Title: Transmembrane protein 214 (TMEM214) in Homo sapiens (entries 1 to 267 of 801)

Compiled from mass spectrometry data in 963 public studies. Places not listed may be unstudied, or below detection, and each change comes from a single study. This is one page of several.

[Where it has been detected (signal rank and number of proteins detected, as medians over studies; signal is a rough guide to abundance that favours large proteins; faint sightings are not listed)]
  fibroblasts (Homo sapiens with Human betaherpesvirus 5)  #350 of 6900 (1 study)
  pancreas  #330 of 3600 (6 studies, 250 to 3100)
  osteoblasts  #500 of 7100 (1 study)
  proximal tubular epithelial cells  #510 of 6400 (1 study)
  placenta barrier model  #550 of 7000 (1 study)
  NUGC-4 cells  #360 of 2300 (1 study)
  exocrine pancreas  #650 of 5800 (2 studies, 560 to 740)
  SaOS-2 cells  #730 of 7000 (1 study)
  bone marrow mesenchymal stem cells  #660 of 5500 (2 studies, 470 to 840)
  valve interstitial cells  #780 of 7600 (1 study)
  pleura  #670 of 5500 (1 study)
  1BR3-hTERT cells  #780 of 7400 (1 study)
  urothelial cells  #800 of 7500 (1 study)
  Hs 578T cells  #720 of 5800 (1 study)
  kidney tubular epithelial cells  #910 of 9200 (1 study)
  urothelial cells (Homo sapiens with BK polyomavirus)  #830 of 7500 (1 study)
  TIG-3 cells  #790 of 6700 (1 study)
  cervical squamous cell carcinoma cells  #770 of 6300 (1 study)
  NCI-H1568 cells  #850 of 7200 (1 study)
  Huh7 cells (Homo sapiens with MERS coronavirus)  #840 of 6900 (1 study)
  liver sinusoidal endothelial cells  #840 of 6800 (1 study)
  renal proximal tubular epithelial cells  #880 of 7500 (1 study)
  renal proximal tubular epithelial cells (Homo sapiens with BK polyomavirus)  #880 of 7500 (1 study)
  prostate cancer cells  #860 of 7100 (3 studies, 840 to 2600)
  K029A cells  #840 of 6600 (1 study)
  NCI-H929 cells  #960 of 8500 (1 study)
  cancer cell lines  #850 of 6600 (1 study)
  iPSC-derived endothelial cells  #860 of 6700 (1 study)
  A549 cells (Homo sapiens with Simian adenovirus Y25 with Severe acute respiratory syndrome coronavirus 2)  #840 of 6400 (1 study)
  hTERT-BJ-5ta fibroblasts  #510 of 2300 (1 study)
  OE19 cells  #600 of 3200 (1 study)
  HFE145 cells  #520 of 2400 (1 study)
  N/TERT-1 keratinocytes  #890 of 6900 (1 study)
  Huh7 cells (Homo sapiens with SARS coronavirus)  #920 of 6500 (1 study)
  ovarian clear cell carcinoma cells  #900 of 6100 (1 study)
  LS1034 cells  #1000 of 7900 (1 study)
  iPSC-derived midbrain progenitor cells  #940 of 6700 (1 study)
  MRC-5 cells (Homo sapiens with Simian adenovirus Y25 with Severe acute respiratory syndrome coronavirus 2)  #890 of 5900 (1 study)
  HFFF-TERT fibroblasts (Homo sapiens with Human betaherpesvirus 5)  #970 of 7000 (2 studies, 730 to 1200)
  hepatic stellate cells  #940 of 6400 (1 study)
  mesangial cells  #980 of 6800 (1 study)
  head and neck squamous cell carcinoma tumor  #1200 of 9200 (1 study)
  cholangiocytes  #1100 of 7500 (1 study)
  HMC3 cells  #1100 of 8100 (2 studies, 670 to 1600)
  293T cells  #1100 of 7600 (1 study)
  HFFF2 cells (Homo sapiens with Human betaherpesvirus 5)  #1000 of 6800 (1 study)
  OMM2.3 cells  #730 of 3300 (1 study)
  293T cells (Homo sapiens with Severe acute respiratory syndrome coronavirus 2)  #1100 of 7600 (1 study)
  MRC-5 cells  #890 of 4700 (2 studies, 710 to 1100)
  astrocytes  #960 of 5600 (1 study)
  bladder cancer cell lines  #900 of 4900 (1 study)
  SK-MEL-28 cells  #1100 of 7000 (2 studies)
  HSMM-C3 cells  #860 of 4100 (1 study)
  Tig120 fibroblasts  #790 of 3500 (1 study)
  1321N1 cells  #1400 of 11000 (1 study)
  tumor pericytes  #1000 of 5600 (1 study)
  IMR-90 cells  #1200 of 7500 (1 study)
  SU.86.86 cells  #1200 of 7900 (1 study)
  pericytes  #1100 of 6500 (1 study)
  MEL202 R625G-DEG cells  #1200 of 7900 (1 study)
  bone marrow stromal stem cells  #850 of 3700 (1 study)
  NCI-H2030 cells  #1100 of 5600 (2 studies, 850 to 1300)
  HFF-1 cells (Homo sapiens with Human betaherpesvirus 5)  #1000 of 5100 (1 study)
  HepAD38 cells  #950 of 4400 (1 study)
  Ishikawa cells  #1100 of 5400 (2 studies, 93 to 2000)
  fibroblasts  #1100 of 5700 (6 studies, 630 to 1500)
  KBM-7 cells  #1300 of 7500 (1 study)
  RERF-LC-KJ cells  #840 of 3300 (1 study)
  A549-hACE2 cells  #1200 of 6700 (1 study)
  placental villi  #840 of 3200 (1 study)
  stem cell-derived cerebral organoids  #1100 of 5600 (1 study)
  astrocytes (Homo sapiens with Severe acute respiratory syndrome coronavirus 2)  #1100 of 5600 (1 study)
  KYSE-270 cells  #1400 of 8300 (1 study)
  astrocytes (Homo sapiens with Human immunodeficiency virus 1 with Severe acute respiratory syndrome coronavirus 2)  #1100 of 5600 (1 study)
  U1 cells (Homo sapiens with Human immunodeficiency virus 1)  #1200 of 6400 (1 study)
  SNU-C5 cells (Homo sapiens with Escherichia coli)  #1400 of 9100 (1 study)
  SW1990 cells  #1300 of 7000 (1 study)
  KM12 cells  #1100 of 5500 (2 studies, 990 to 1300)
  SD-1 cells  #1200 of 5700 (1 study)
  OCI-Ly1 cells  #1400 of 7900 (1 study)
  cultured breast cell line  #1300 of 6900 (1 study)
  NCI-H23 cells  #1200 of 6100 (2 studies)
  BJ fibroblasts  #770 of 2500 (1 study)
  cancer-associated fibroblasts  #1300 of 6700 (2 studies, 440 to 2200)
  fibroblasts (Homo sapiens with human cytomegalovirus)  #1300 of 6600 (1 study)
  bone marrow plasma cells  #1100 of 4900 (2 studies, 460 to 1800)
  D283 Med cells  #1600 of 9600 (1 study)
  HepG2 cells  #1200 of 5800 (21 studies, middle half 1100 to 1500)
  giant cell tumor of bone cells  #1300 of 7000 (1 study)
  cultured cancer cells  #1500 of 8300 (1 study)
  JJN-3 cells  #1500 of 8400 (1 study)
  Calu-3 cells (Homo sapiens with Severe acute respiratory syndrome coronavirus 2)  #1400 of 7400 (4 studies, 1100 to 2900)
  A549-hACE2 cells (Homo sapiens with Severe acute respiratory syndrome coronavirus 2)  #1300 of 6700 (1 study)
  bile duct  #1100 of 4600 (1 study)
  LPS141 cells  #1400 of 6600 (1 study)
  placental villi (Homo sapiens with Zika virus)  #950 of 3200 (1 study)
  HPNE cells  #1200 of 4900 (1 study)
  fibroblasts (Homo sapiens with Murine respirovirus)  #1400 of 7300 (1 study)
  gingival epithelial cells  #570 of 1100 (1 study)
  pancreatic stroma  #760 of 2000 (1 study)
  osteosarcoma cells  #1400 of 7100 (1 study)
  A549 cells (Homo sapiens with Human adenovirus C serotype 5)  #1300 of 5600 (1 study)
  HFFF-TERT fibroblasts (Homo sapiens with Vaccinia virus)  #1400 of 6900 (2 studies, 1300 to 1500)
  CHME3 cells  #1100 of 3800 (1 study)
  mesenchymal stem cells  #1200 of 4800 (4 studies, 1000 to 2000)
  LS174T cells  #1400 of 6000 (1 study)
  BJ-5ta cells  #1400 of 6400 (1 study)
  A-498 cells  #1300 of 5300 (2 studies, 1200 to 1400)
  SNU-387 cells  #1400 of 6300 (2 studies, 860 to 1900)
  KM12C cells  #1500 of 6800 (1 study)
  HFFF-TERT fibroblasts  #1500 of 6900 (2 studies, 1400 to 1500)
  SKM-1 cells  #1400 of 6000 (1 study)
  liver spheroids  #1400 of 5900 (1 study)
  HFFF2 cells  #1500 of 6700 (1 study)
  Huh7 cells (Homo sapiens with Severe acute respiratory syndrome coronavirus 2)  #1400 of 5900 (2 studies, 760 to 2000)
  CD4+ T cells  #1600 of 7700 (2 studies, 1100 to 2100)
  OE33 cells  #1300 of 5500 (1 study)
  KM12SM cells  #1500 of 6700 (1 study)
  lentoid bodies  #1700 of 8700 (1 study)
  Panc 10.05 cells  #1400 of 5500 (1 study)
  SNU-C5 cells  #1600 of 8000 (1 study)
  WM239A cells  #1600 of 7200 (1 study)
  HUVEC  #1500 of 6500 (5 studies, 1000 to 2700)
  Huh7 cells  #1600 of 7400 (9 studies, middle half 1400 to 2400)
  SUM159PT cells  #1400 of 5600 (5 studies, 1100 to 2900)
  articular chondrocytes  #1600 of 7200 (1 study)
  pericytes (Homo sapiens with Human immunodeficiency virus 1 with Severe acute respiratory syndrome coronavirus 2)  #1500 of 6500 (1 study)
  PL-21 cells  #1400 of 5700 (1 study)
  GP2d cells  #1500 of 6200 (1 study)
  HaCaT cells  #1600 of 7100 (4 studies, 1400 to 2800)
  U-87 MG cells  #1700 of 7400 (3 studies, 1000 to 1800)
  RH36 cells  #1300 of 4300 (1 study)
  A549-ACE2 cells (Homo sapiens with Severe acute respiratory syndrome-related coronavirus)  #1500 of 5700 (1 study)
  myospheres  #980 of 2500 (1 study)
  gastric cancer cell lines  #1700 of 7500 (1 study)
  A549-ACE2 cells  #1500 of 5700 (3 studies, 1400 to 2100)
  synovial fibroblasts  #1500 of 6000 (1 study)
  RPMI-8226 cells  #1600 of 6200 (2 studies, 920 to 2200)
  prostate tumor orthograft (Homo sapiens with Mus musculus)  #1100 of 3000 (1 study)
  tumor  #1600 of 6200 (1 study)
  T24 cells  #1500 of 5700 (3 studies, 1300 to 2400)
  LNCaP AI cells  #1700 of 6700 (1 study)
  U937 cells  #1500 of 5400 (6 studies, 860 to 2200)
  olfactory neuroepithelial cells  #1100 of 2900 (1 study)
  NALM-6 cells  #1800 of 8100 (1 study)
  hTERT RPE-1 cells  #1700 of 7100 (3 studies, 1200 to 3300)
  OCI-AML2 cells  #1500 of 5200 (2 studies, 1100 to 1800)
  2-cell embryo  #1600 of 6100 (1 study)
  LS180 cells  #2200 of 11000 (1 study)
  Calu-3 cells  #1800 of 7400 (2 studies, 720 to 2800)
  skin fibroblasts  #1300 of 4300 (8 studies, middle half 1200 to 1800)
  SK-MEL-147 cells  #1800 of 8000 (1 study)
  ML-2 cells  #1600 of 5800 (1 study)
  bone marrow mesenchymal stromal cells  #1400 of 4800 (2 studies, 1200 to 1700)
  SK-N-SH cells (Homo sapiens with West Nile virus)  #1200 of 3200 (1 study)
  dermal fibroblasts  #1500 of 5300 (10 studies, middle half 1300 to 1800)
  pericytes (Homo sapiens with Severe acute respiratory syndrome coronavirus 2)  #1700 of 6500 (1 study)
  HaCaT cells (Homo sapiens with Human alphaherpesvirus 1)  #1600 of 5800 (1 study)
  NCH82 cells  #1100 of 2600 (1 study)
  PSN1 cells  #2000 of 8900 (1 study)
  K562 cells  #1700 of 6200 (17 studies, middle half 1400 to 1900)
  LNCaP cells  #1700 of 6300 (5 studies, 1500 to 2100)
  synovial membrane  #1800 of 7000 (1 study)
  GAMG cells  #1800 of 7000 (2 studies)
  Flp-In T-REx 293 cells  #2000 of 8300 (1 study)
  MCF-7 cells  #1700 of 6400 (21 studies, middle half 1600 to 2200)
  embryoid bodies  #1800 of 7200 (1 study)
  A549 cells  #1700 of 6500 (24 studies, middle half 1400 to 2400)
  H441 cells  #1900 of 7600 (3 studies, 1200 to 2600)
  MNT-1 cells  #1700 of 5800 (2 studies, 1400 to 1900)
  neutrophils  #1200 of 3000 (3 studies, 980 to 3300)
  trophectoderm-like cells  #2000 of 8600 (1 study)
  KM12L4a cells  #1600 of 5600 (1 study)
  SF188 cells  #1200 of 2800 (1 study)
  1411H cells  #1000 of 2100 (1 study)
  NCI-H660 cells  #2100 of 9500 (1 study)
  HepaRG cells  #1100 of 2300 (2 studies, 720 to 1400)
  HCCLM3 cells  #1700 of 5800 (1 study)
  HT-29 cells  #1900 of 7500 (5 studies, 1200 to 3400)
  PLB-985 cells  #1700 of 5900 (1 study)
  RD cells  #1900 of 7700 (2 studies, 1500 to 2400)
  MDA-MB-415 cells  #1400 of 4000 (1 study)
  foreskin fibroblasts  #1600 of 5100 (2 studies, 1200 to 1900)
  dermal microvascular endothelial cells  #1800 of 6700 (2 studies, 1600 to 2000)
  pancreatic cancer cell lines  #1300 of 3500 (1 study)
  DAOY cells  #1700 of 5900 (2 studies, 1600 to 1900)
  HPAC cells  #1700 of 6100 (1 study)
  MM6 cells  #1700 of 5900 (1 study)
  KG-1 cells  #1700 of 6000 (1 study)
  RKO cells  #1700 of 5600 (8 studies, middle half 1300 to 2000)
  BT-20 cells  #1800 of 6000 (2 studies, 1600 to 1900)
  PC-3 cells  #1700 of 5800 (10 studies, middle half 1400 to 1900)
  NB4 cells  #1800 of 6000 (1 study)
  UM-UC-3 cells  #1600 of 5200 (1 study)
  HEL cells  #1700 of 5500 (1 study)
  HEL92.1.7 cells  #1700 of 5800 (1 study)
  induced pluripotent stem cells  #2000 of 7700 (15 studies, middle half 1800 to 2300)
  SNU-423 cells  #1900 of 6600 (1 study)
  iPSC-derived cardioids  #1500 of 4600 (1 study)
  SIG-M5 cells  #1700 of 5800 (1 study)
  myoblasts (Homo sapiens with Zika virus)  #1300 of 3300 (1 study)
  SCaBER cells  #1700 of 5400 (1 study)
  C3A cells  #1300 of 3400 (1 study)
  ABC-1 cells  #1300 of 3300 (1 study)
  MCF7 and T47D cells  #2000 of 7400 (1 study)
  breast  #1800 of 5900 (1 study)
  AC16 cells  #1900 of 6500 (2 studies)
  THP-1 macrophages (Homo sapiens with Vaccinia virus)  #2000 of 7200 (1 study)
  germinal vesicle oocytes  #1800 of 6000 (1 study)
  AsPC-1 cells  #1900 of 6700 (1 study)
  pancreatic tumor  #2100 of 8200 (2 studies, 1200 to 3000)
  SW480 cells  #1900 of 6900 (7 studies, 1700 to 2500)
  trophectoderm stem cells  #1300 of 3000 (1 study)
  MDA-MB-468 cells  #1800 of 5600 (5 studies, 1400 to 1900)
  OV231 cells  #2000 of 7200 (1 study)
  OVCAR-8 cells  #1900 of 6300 (2 studies, 1600 to 2200)
  exocrine pancreas parenchyma  #1200 of 2500 (1 study)
  KCNR cells  #2200 of 8700 (1 study)
  MOLM-13 cells  #2100 of 7600 (2 studies, 2000 to 2100)
  ERα-CALUX cells  #1600 of 4700 (1 study)
  iPSC-derived cardiac cells  #2000 of 6800 (1 study)
  HFF-1 cells (Homo sapiens with Monkeypox virus)  #1300 of 3000 (1 study)
  HFFF-TERT fibroblasts (Homo sapiens with human cytomegalovirus)  #2000 of 7300 (1 study)
  A549-ACE2 cells (Homo sapiens with Severe acute respiratory syndrome coronavirus 2)  #1800 of 5700 (3 studies, 1600 to 2100)
  granulosa cells  #1600 of 4600 (3 studies, 1400 to 2100)
  BLM cells  #2100 of 7700 (1 study)
  N/TERT keratinocytes  #1600 of 4700 (1 study)
  C-28/I2 cells  #1500 of 3800 (1 study)
  Caki-2 cells  #1400 of 3300 (1 study)
  OECM-1 cells  #2000 of 6700 (1 study)
  Hep3B2.1-7 cells  #2000 of 6600 (1 study)
  HL-60 cells  #1800 of 5700 (3 studies, 1200 to 2300)
  Capan-2 cells  #1700 of 4900 (1 study)
  H226 cells  #1400 of 3100 (1 study)
  liver endothelial cells  #2200 of 8400 (1 study)
  myoblasts  #1400 of 3400 (1 study)
  pancreatic stellate cells  #1600 of 4200 (1 study)
  glioblastoma cells  #2000 of 6800 (4 studies, 1600 to 3900)
  ACH-3P cells  #1300 of 2600 (1 study)
  HBLAK cells  #1200 of 2400 (1 study)
  MIA PaCa-2 cells  #1900 of 6100 (8 studies, middle half 1600 to 2400)
  A549 cells (Homo sapiens with Influenza A virus)  #2100 of 7100 (4 studies, 1700 to 2500)
  U2OS cells  #1700 of 4800 (20 studies, middle half 1400 to 1900)
  RCC4 cells  #2000 of 6300 (1 study)
  AC16 cells (Homo sapiens with Severe acute respiratory syndrome coronavirus 2)  #1600 of 4400 (1 study)
  DU145 cells  #2000 of 6200 (2 studies, 1600 to 2300)
  aortic endothelial cells  #2000 of 6100 (2 studies, 1300 to 2600)
  PNT1A cells  #1800 of 5300 (1 study)
  iPS cells  #1600 of 3800 (4 studies, 1400 to 2100)
  HPAF-II cells  #1800 of 4900 (1 study)
  MM.1S cells  #1900 of 5600 (6 studies, 1400 to 3500)
  RC-K8 cells  #2200 of 7800 (1 study)
  DKFZ-BT66 cells  #1900 of 5700 (1 study)
  induced hepatocytes  #1900 of 5900 (1 study)
  iPSC-derived astrocytes  #2100 of 6800 (4 studies, 1800 to 3000)
  SK-N-SH cells (Homo sapiens with Japanese encephalitis virus)  #1400 of 3200 (1 study)
  brain microvascular endothelial cells  #1800 of 4900 (5 studies, 1000 to 2000)
  ARPE-19 cells  #2100 of 6600 (2 studies, 1500 to 2700)
  U251 cells  #1900 of 5400 (3 studies, 1600 to 2300)
  microglia  #2200 of 7200 (1 study)
  colorectal cancer organoids  #2100 of 6300 (2 studies, 1900 to 2300)
  iPSC-derived dopaminergic neurons  #2400 of 8800 (1 study)
  RPE1 cells  #1900 of 5100 (2 studies, 1300 to 2500)
  H1299 cells  #2200 of 7300 (3 studies, 2000 to 4000)
  CD8+ CAR-T cells  #2100 of 6400 (1 study)
  SK-N-BE(2) cells  #2100 of 6600 (2 studies, 2000 to 2300)
  MAST109 cells  #2500 of 8700 (1 study)